== ZMO1491 (Outer membrane protein beta-barrel domain-containing protein) in Zymomonas mobilis ==

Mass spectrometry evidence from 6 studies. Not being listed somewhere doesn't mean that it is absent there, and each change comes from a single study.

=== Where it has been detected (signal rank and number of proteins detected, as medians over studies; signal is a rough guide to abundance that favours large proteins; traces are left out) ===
cultured cells | no. 66 of 1500 (6 studies, 39 to 670)

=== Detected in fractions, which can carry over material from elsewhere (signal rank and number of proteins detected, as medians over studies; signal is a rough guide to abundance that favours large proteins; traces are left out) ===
cultured cells, culture medium | no. 120 of 1200 (1 study)

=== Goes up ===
extracellular fraction (culture supernatant) of Zymomonas mobilis ZM4 expressing Caulobacter crescentus glycosyl hydrolase GH3 | sucrose-adapted growth vs glucose growth | 2.2× (n=3)

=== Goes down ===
anaerobic minimal-medium cultures of Zymomonas mobilis ZM4 grown on glucose | ammonium-limited shift to N2 fixation (2 h) vs ammonium-replete control at 2 h | 2.3× (n=2)